# engB, GTP-binding protein EngB in Zymomonas mobilis

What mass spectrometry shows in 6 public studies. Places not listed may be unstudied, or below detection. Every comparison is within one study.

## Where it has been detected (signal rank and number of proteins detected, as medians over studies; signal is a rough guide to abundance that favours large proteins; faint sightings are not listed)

cultured cells | no. 730 of 1500 (6 studies, 660 to 920)

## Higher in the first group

sucrose-adapted growth vs glucose growth [extracellular fraction (culture supernatant) of Zymomonas mobilis ZM4 expressing Caulobacter crescentus glycosyl hydrolase GH3]: 1.9x (n=3)
100% hydrolysate vs minimal medium [Zymomonas mobilis ZM4 cultures grown anaerobically]: 1.6x (n=3)

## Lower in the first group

cellobiose-adapted growth vs glucose growth [cell pellets of Zymomonas mobilis ZM4 expressing Caulobacter crescentus glycosyl hydrolase GH3]: 1.7x (n=3)
sucrose-adapted growth vs glucose growth [cell pellets of Zymomonas mobilis ZM4 expressing Caulobacter crescentus glycosyl hydrolase GH3]: 1.5x (n=3)